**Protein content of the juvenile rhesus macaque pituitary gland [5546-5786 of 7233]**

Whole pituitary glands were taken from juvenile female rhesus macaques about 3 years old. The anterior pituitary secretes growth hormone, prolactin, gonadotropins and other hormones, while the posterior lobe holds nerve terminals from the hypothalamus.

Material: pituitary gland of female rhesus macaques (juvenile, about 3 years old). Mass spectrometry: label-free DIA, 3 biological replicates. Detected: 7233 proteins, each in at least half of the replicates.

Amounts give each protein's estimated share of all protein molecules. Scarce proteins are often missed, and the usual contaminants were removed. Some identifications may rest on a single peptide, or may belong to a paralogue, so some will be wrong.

E3 ubiquitin-protein ligase LRSAM1 (LRSAM1) [F6TTT5]	4.6 ppm
F6WW12	4.6 ppm
Neurexin-1 (NRXN1) [H9EP08]	4.6 ppm
Tensin-2 (TNS2) [A0A1D5QKQ8]	4.6 ppm
DBF4-type domain-containing protein (EGK_04721) [G7N8R1]	4.6 ppm
small monomeric GTPase (RAB27B) [F7E4I1]	4.6 ppm
Acyl-coenzyme A oxidase (ACOX1) [I0FFS6]	4.6 ppm
H9FXX3	4.6 ppm
AFG1-like ATPase (AFG1L) [F6UMY7]	4.6 ppm
Centrosomal protein of 44 kDa (EGK_16245) [G7MSB8]	4.6 ppm
Calcium uptake protein 1, mitochondrial (MICU1) [F7B795]	4.6 ppm
Soluble scavenger receptor cysteine-rich domain-containing protein SSC5D (SSC5D) [A0A1D5RG52]	4.6 ppm
U6 snRNA-associated Sm-like protein LSm1 (STAR) [G7MZ45]	4.6 ppm
Integrator complex subunit 9 (INTS9) [F7BCC1]	4.6 ppm
Out at first protein homolog (OAF) [F6V7A9]	4.6 ppm
SIX homeobox 6 (SIX6) [G7MY76]	4.6 ppm
Centrosomal protein of 170 kDa (CEP170) [F6R8X3]	4.6 ppm
F7HMG3	4.6 ppm
Immunoglobulin superfamily member 8 (IGSF8) [F6V1H3]	4.6 ppm
Striatin (STRN) [F6YB73]	4.6 ppm
Oxysterol-binding protein (OSBPL10) [F6UA30]	4.6 ppm
protein-tyrosine-phosphatase (PTP4A2) [H9EN41]	4.6 ppm
Torsin-3A (TOR3A) [F7H526]	4.6 ppm
Metallothionein (MT1H) [H9EXU0]	4.6 ppm
Histone H2B (EGK_14548) [G7MR25]	4.6 ppm
Chromosome alignment-maintaining phosphoprotein 1 (CHAMP1) [G7NJP8]	4.6 ppm
LIM/homeobox protein Lhx3 (LHX3) [F6YE82]	4.6 ppm
F-box only protein 38 isoform b (FBXO38) [G7MVF7]	4.6 ppm
Dual specificity tyrosine-phosphorylation-regulated kinase 1A (DYRK1A) [F7FBT2]	4.6 ppm
Inhibitor of nuclear factor kappa B kinase subunit beta (IKBKB) [F6SHB2]	4.6 ppm
Non-lysosomal glucosylceramidase (GBA2) [G7NFD0]	4.6 ppm
ST8 alpha-N-acetyl-neuraminide alpha-2,8-sialyltransferase 3 (ST8SIA3) [F7GIS7]	4.6 ppm
BR serine/threonine kinase 1 (BRSK1) [H9EMW8]	4.6 ppm
Cytokine receptor-like factor 3 (EGK_08372) [G7NGT8]	4.6 ppm
Tyrosine-protein kinase receptor (INSR) [A0A1D5QCC6]	4.6 ppm
mitogen-activated protein kinase kinase kinase (EGK_15318) [G7MQA2]	4.6 ppm
F7GG28	4.6 ppm
Glypican 5 (GPC5) [F6WEN9]	4.6 ppm
PTPRF interacting protein alpha 1 (PPFIA1) [A0A1D5QRP1]	4.6 ppm
RNA-binding protein 12B (RBM12B) [F7GBN4]	4.6 ppm
Zinc transporter (SLC30A5) [F7F367]	4.6 ppm
Ankyrin repeat domain-containing protein 17 (EGK_15804) [G7MT41]	4.5 ppm
A0A1D5Q6X0	4.5 ppm
Protein SDA1 (SDAD1) [A0A1D5QV33]	4.5 ppm
Mediator of DNA damage checkpoint protein 1 (EGK_14680) [G7MRG1]	4.5 ppm
Atypical kinase COQ8A, mitochondrial (COQ8A) [F7F8M4]	4.5 ppm
Fibroblast growth factor (FGF2) [F6SXE2]	4.5 ppm
F6S4C1	4.5 ppm
Papilin (PAPLN) [F6WT50]	4.5 ppm
NAC alpha domain containing (NACAD) [A0A1D5QZG9]	4.5 ppm
Tetratricopeptide repeat protein 27 (TTC27) [F7HF56]	4.5 ppm
Serine/threonine-protein kinase SIK3 (SIK3) [A0A1D5RIF2]	4.5 ppm
Microfibril associated protein 1 (MFAP1) [G7MX16]	4.5 ppm
RAB11-binding protein RELCH (KIAA1468) [H9ZBP4]	4.5 ppm
2-phosphoxylose phosphatase 1 (PXYLP1) [A0A1D5QZT9]	4.5 ppm
DENN domain containing 5B (DENND5B) [A0A1D5REV7]	4.5 ppm
TRIO and F-actin binding protein (TRIOBP) [A0A1D5Q6M8]	4.5 ppm
Coiled-coil domain containing 112 (CCDC112) [F7ASX5]	4.5 ppm
Zinc finger FYVE-type containing 21 (ZFYVE21) [F6R5P6]	4.5 ppm
Growth arrest specific 2 (GAS2) [F7HSM4]	4.5 ppm
A0A1D5QU54	4.5 ppm
Lipopolysaccharide-binding protein (LBP) [F6T094]	4.5 ppm
Cilia- and flagella-associated protein 418 (CFAP418) [F7G484]	4.5 ppm
A0A1D5R6Y7	4.5 ppm
Negative elongation factor complex member C/D (NELFCD) [A0A1D5RAZ2]	4.5 ppm
A0A1D5QMD8	4.5 ppm
Thrombospondin type-1 domain-containing protein 7A (THSD7A) [A0A1D5Q348]	4.5 ppm
Mediator of RNA polymerase II transcription subunit 17 (MED17) [F7GST6]	4.5 ppm
RAB31, member RAS onco family (RAB31) [F6U587]	4.5 ppm
Rab9 effector protein with kelch motifs (RABEPK) [F6U1D0]	4.5 ppm
Aminopeptidase (ANPEP) [F6VKN1]	4.5 ppm
Autophagy protein 5 (ATG5) [F7CGZ3]	4.5 ppm
Large ribosomal subunit protein bL32m (MRPL32) [H9FYM0]	4.5 ppm
non-specific serine/threonine protein kinase (STK10) [A0A1D5QDI4]	4.5 ppm
Ankyrin repeat domain-containing protein 13A (ANKRD13A) [G7N5G0]	4.5 ppm
G protein-coupled receptor 89A (GPR89A) [F7D013]	4.4 ppm
Extracellular matrix protein 1 (ECM1) [F7H532]	4.4 ppm
Hermansky-Pudlak syndrome 5 protein homolog (HPS5) [A0A1D5RKF0]	4.4 ppm
Round spermatid basic protein 1 (EGK_01111) [G7MIJ0]	4.4 ppm
Ras-related protein Rab-12 (RAB12) [I0FPU8]	4.4 ppm
Chromosome 1 C1orf50 homolog (C1H1orf50) [F7GIR8]	4.4 ppm
RING finger protein 214 (RNF214) [G7NCA4]	4.4 ppm
RNA binding motif protein 4B (LOC713553) [G7NC45]	4.4 ppm
A0A1D5Q311	4.4 ppm
Rho GTPase-activating protein 35 (ARHGAP35) [A0A1D5QQ64]	4.4 ppm
Coiled-coil domain containing 149 (CCDC149) [A0A1D5QYM4]	4.4 ppm
Ankyrin repeat domain 44 (ANKRD44) [A0A1D5Q9C1]	4.4 ppm
mitogen-activated protein kinase kinase kinase (MAP3K2) [F6YLW2]	4.4 ppm
Biorientation of chromosomes in cell division 1 like 1 (BOD1L1) [A0A1D5QXB9]	4.4 ppm
Integrator complex subunit 6 (INTS6) [F6XPX4]	4.4 ppm
Receptor protein-tyrosine kinase (EGFR) [A0A1D5QLH2]	4.4 ppm
A-kinase anchoring protein 8 (AKAP8) [F7DSP9]	4.4 ppm
Tubulin beta chain (EGK_09508) [G7NK87]	4.4 ppm
Polyhomeotic homolog 3 (PHC3) [A0A1D5QB94]	4.4 ppm
A0A1D5R4X3	4.4 ppm
tRNA (guanine(6)-N(2))-methyltransferase THUMP3 (EGK_11450) [G7MKS8]	4.4 ppm
Zinc finger matrin-type protein 2 (ZMAT2) [F7GID5]	4.4 ppm
Family with sequence similarity 234 member B (FAM234B) [F6UQ54]	4.4 ppm
A0A1D5QGK1	4.4 ppm
Mitochondrial import receptor subunit TOM6 homolog (EGK_08885) [F7BHY9]	4.4 ppm
Coiled-coil-helix-coiled-coil-helix domain-containing protein 8 (COA4) [F7E4U8]	4.4 ppm
Copine-4 (CPNE4) [F7FKI4]	4.4 ppm
Gremlin (GREM2) [F7HBP1]	4.4 ppm
2-hydroxyacyl-CoA lyase 1 (HACL1) [A0A1D5R682]	4.4 ppm
A0A1D5Q5X1	4.4 ppm
Forkhead box protein K2 (FOXK2) [H9F6X3]	4.4 ppm
Coiled-coil-helix-coiled-coil-helix domain containing 1 (CHCHD1) [F6Q8D5]	4.4 ppm
A0A1D5Q6V5	4.4 ppm
Plexin domain containing 2 (PLXDC2) [F6SH47]	4.4 ppm
Tyrosine-protein kinase (CSK) [F7GRP2]	4.4 ppm
Presenilin (PSEN2) [F7A2D1]	4.4 ppm
Methylthioribulose-1-phosphate dehydratase (APIP) [F7HS49]	4.4 ppm
Proteasome assembly chaperone 4 (PSMG4) [F7GQN6]	4.4 ppm
AP-5 complex subunit mu-1 (AP5M1) [F7HK39]	4.4 ppm
F7GVL9	4.4 ppm
Tetratricopeptide repeat protein 5 (TTC5) [H9G1S1]	4.4 ppm
TGF-beta-activated kinase 1 and MAP3K7-binding protein 1 (TAB1) [F7H8X1]	4.4 ppm
THO complex subunit 3 (THOC3) [F6Y3W7]	4.4 ppm
A0A1D5R329	4.4 ppm
Condensin complex subunit 1 (NCAPD2) [F6ZY62]	4.4 ppm
AP complex subunit sigma (AP1S2) [H9G1E5]	4.4 ppm
Medium-chain acyl-CoA ligase ACSF2, mitochondrial (EGK_08523) [G7NHG6]	4.4 ppm
Ubiquitin carboxyl-terminal hydrolase (USP4) [G7MIM7]	4.4 ppm
A0A1D5RG09	4.4 ppm
G7NEW8	4.4 ppm
A0A1D5QY08	4.3 ppm
RING-type E3 ubiquitin transferase (RMND5A) [H9EQ69]	4.3 ppm
Mitotic spindle positioning (MISP) [F6WMF1]	4.3 ppm
AlkB homolog 4, lysine demethylase (ALKBH4) [F7GYC6]	4.3 ppm
A0A1D5Q7F5	4.3 ppm
Methylenetetrahydrofolate reductase (MTHFR) [F7CI98]	4.3 ppm
A0A1D5RA31	4.3 ppm
AarF domain-containing protein kinase 1 (ADCK1) [A0A1D5RB81]	4.3 ppm
Homeodomain interacting protein kinase 1 (OLFML3) [F7FB04]	4.3 ppm
RANBP2-type and C3HC4-type zinc finger containing 1 (RBCK1) [F7CKH7]	4.3 ppm
Receptor-interacting serine/threonine-protein kinase 1 (EGK_14420) [G7MQG8]	4.3 ppm
Alpha-1,3-glucosyltransferase (ALG8) [A0A1D5QEP6]	4.3 ppm
Myelin protein zero like 1 (MPZL1) [H9YWR2]	4.3 ppm
Protein phosphatase 1H (PPM1H) [H9F8Q4]	4.3 ppm
Telomerase-binding protein EST1A (SMG6) [F7FDL6]	4.3 ppm
Shiftless antiviral inhibitor of ribosomal frameshifting (SHFL) [F6X2F8]	4.3 ppm
A0A1D5R0M4	4.3 ppm
WD repeat-containing protein 19 (WDR19) [F7EYW3]	4.3 ppm
Repressor of RNA polymerase III transcription MAF1 (MAF1) [A0A1D5Q3E0]	4.3 ppm
Mediator of RNA polymerase II transcription subunit 23 (MED23) [A0A1D5QPU4]	4.3 ppm
A0A1D5Q612	4.3 ppm
A0A1D5RCC9	4.3 ppm
Dishevelled segment polarity protein 2 (DVL2) [F7D0L2]	4.3 ppm
F7GC57	4.3 ppm
Integrator complex subunit 5 (EGK_06107) [G7NCT5]	4.3 ppm
Cordon-bleu WH2 repeat protein (COBL) [A0A1D5QFP2]	4.3 ppm
Lipocalin/cytosolic fatty-acid binding domain-containing protein (EGK_07324) [G7NFT2]	4.3 ppm
Membrane-associated guanylate kinase, WW and PDZ domain-containing protein 1 (MAGI1) [F6V3H6]	4.3 ppm
Sosondowah ankyrin repeat domain family member C (SOWAHC) [F7GZJ1]	4.3 ppm
Cadherin 11 (CDH11) [F7GFF0]	4.3 ppm
Tyrosine-protein kinase (JAK1) [F6YLX1]	4.3 ppm
Calmodulin-regulated spectrin-associated protein 3 isoform 2 (CAMSAP3) [I2CXE6]	4.3 ppm
A0A1D5Q208	4.3 ppm
Double-stranded RNA-binding protein Staufen homolog 2 (STAU2) [A0A1D5QGN8]	4.3 ppm
Glutamyl-tRNA(Gln) amidotransferase subunit A, mitochondrial (QRSL1) [F7HTV5]	4.3 ppm
Uncharacterized protein (A0A1D5Q0S3)	4.3 ppm
F-box/LRR-repeat protein 17 (FBXL17) [F6XQQ2]	4.3 ppm
A0A1D5QHF6	4.3 ppm
Nucleolar protein 4 (NOL4) [G7NKK8]	4.3 ppm
Phosphatidylinositol-4,5-bisphosphate 4-phosphatase (PIP4P2) [F7AAJ6]	4.3 ppm
Protein kinase C (PRKCI) [F6WY19]	4.3 ppm
tRNA (guanine(26)-N(2))-dimethyltransferase (EGK_10190) [G7NLX7]	4.3 ppm
Ergosterol biosynthesis 28 homolog (ERG28) [F7HFQ3]	4.3 ppm
Inactive carboxypeptidase-like protein X2 (CPXM2) [F6W9K4]	4.3 ppm
A0A1D5QNH0	4.3 ppm
F7H813	4.3 ppm
Complement C1r subcomponent (C1R) [H9FZ50]	4.3 ppm
Solute carrier family 35 member E1 (SLC35E1) [F7GVS2]	4.3 ppm
SLIT-ROBO Rho GTPase-activating protein 3 (EGK_11451) [G7MKS9]	4.3 ppm
Mitochondrial import inner membrane translocase subunit TIM44 (TIMM44) [F7HS29]	4.3 ppm
Integrator complex subunit 4 (INTS4) [F6R657]	4.3 ppm
U6 small nuclear RNA (adenine-(43)-N(6))-methyltransferase (METTL16) [F7DQI0]	4.2 ppm
Proenkephalin-A (PENK) [G7MZE3]	4.2 ppm
Synaptotagmin-4 (SYT4) [F6PMB2]	4.2 ppm
Peroxisomal membrane protein PEX16 (PEX16) [A0A1D5RGL5]	4.2 ppm
MORC family CW-type zinc finger 3 (MORC3) [F7GD49]	4.2 ppm
Mannosidase endo-alpha like (MANEAL) [A0A1D5R3C5]	4.2 ppm
non-specific serine/threonine protein kinase (ARAF) [F6VS08]	4.2 ppm
A0A1D5QXS6	4.2 ppm
Dihydropyrimidine dehydrogenase [NADP(+)] (DPYD) [A0A1D5QCM1]	4.2 ppm
RNA-binding protein 27 (RBM27) [A0A1D5QID4]	4.2 ppm
Lysine-specific demethylase PHF2 (PHF2) [H9FVT7]	4.2 ppm
Leucine rich alpha-2-glycoprotein 1 (LRG1) [F7HCV8]	4.2 ppm
alanine transaminase (GPT2) [A0A1D5RBV5]	4.2 ppm
F6Q6K2	4.2 ppm
Corticosteroid-binding globulin (SERPINA6) [F7F6V9]	4.2 ppm
Transcriptional repressor CTCF (CTCF) [G7NQ61]	4.2 ppm
CTCL tumor antigen L14-2 (CCDC186) [G7N162]	4.2 ppm
F7H6N9	4.2 ppm
Rho guanine nucleotide exchange factor 11 (ARHGEF11) [G7ME17]	4.2 ppm
Bis(monoacylglycero)phosphate synthase CLN5 (EGK_09382) [G7NJG0]	4.2 ppm
HEAT repeat-containing protein 3 (HEATR3) [F7G6J0]	4.2 ppm
Protein SCAI (SCAI) [A0A1D5Q8V0]	4.2 ppm
WD repeat domain phosphoinositide-interacting protein 4 (WDR45) [F7BK31]	4.2 ppm
A0A1D5QFA8	4.2 ppm
NF-kappa-B essential modulator (IKBKG) [F7GMH1]	4.2 ppm
G7NNE5	4.2 ppm
ATP-dependent Clp protease proteolytic subunit (EGK_09984) [G7NMK5]	4.2 ppm
A0A1D5QFK2	4.2 ppm
H9H450	4.2 ppm
Fucose-1-phosphate guanylyltransferase isoform 1 (FPGT) [H9F5M5]	4.2 ppm
TBC1 domain family member 10B (TBC1D10B) [F7EIA1]	4.2 ppm
Ras-related protein Rab-19 (RAB19) [F7CXP9]	4.2 ppm
Ketimine reductase mu-crystallin (CRYM) [F7DC75]	4.2 ppm
DIRAS family GTPase 3 (DIRAS3) [F6XJY3]	4.2 ppm
Syntaphilin (SNPH) [F7F263]	4.2 ppm
Ferric chelate reductase 1 like (FRRS1L) [F6V2P5]	4.2 ppm
CUB domain containing protein 1 (CDCP1) [F6TPM5]	4.2 ppm
A0A1D5QAK0	4.2 ppm
Kunitz-type protease inhibitor 1 (EGK_17375) [G7MWP6]	4.2 ppm
RIMS-binding protein 2 (RIMBP2) [F7FBQ7]	4.2 ppm
E3 ubiquitin-protein ligase TRIM33 (TRIM33) [F7GNI0]	4.2 ppm
GDT1 family protein (TMEM165) [F6TZV2]	4.2 ppm
Cytosolic arginine sensor for mTORC1 subunit 2 (GATSL2) [H9ZD32]	4.2 ppm
A0A1D5QMP9	4.2 ppm
Nucleus accumbens associated 1 (NACC1) [H9EU72]	4.2 ppm
Protein kinase C-binding protein NELL2 (NELL2) [F7GWK3]	4.2 ppm
Visinin-like protein 1 (VSNL1) [G7N9F6]	4.2 ppm
Opioid growth factor receptor (OGFR) [F7BWX8]	4.2 ppm
NOC2 like nucleolar associated transcriptional repressor (NOC2L) [F7GQM7]	4.2 ppm
Pumilio RNA binding family member 2 (PUM2) [F7EJA6]	4.1 ppm
A0A1D5R7V7	4.1 ppm
Phosphatidylcholine-sterol acyltransferase (LCAT) [G7NQ76]	4.1 ppm
Palmitoyltransferase (ZDHHC21) [G7NFZ6]	4.1 ppm
Rho guanine nucleotide exchange factor 40 (ARHGEF40) [F7HDQ8]	4.1 ppm
A0A1D5RFY4	4.1 ppm
Mediator of RNA polymerase II transcription subunit 1 (MED1) [F7E5Q9]	4.1 ppm
Mediator of RNA polymerase II transcription subunit 8 (MED8) [A0A1D5QAX8]	4.1 ppm
Voltage-dependent L-type calcium channel subunit beta-2 (CACNB2) [A0A1D5R992]	4.1 ppm
RALBP1 associated Eps domain containing 2 (REPS2) [F7BRK9]	4.1 ppm
Transformation/transcription domain associated protein (TRRAP) [A0A1D5QYK9]	4.1 ppm
Diacylglycerol kinase (DGKA) [A0A1D5Q1X3]	4.1 ppm
FERM domain-containing protein 8 (FRMD8) [A0A1D5QDW9]	4.1 ppm
A0A1D5Q803	4.1 ppm
DCN1-like protein (DCUN1D5) [F7DJV7]	4.1 ppm
Cyclin-T1 (CCNT1) [G7N6U5]	4.1 ppm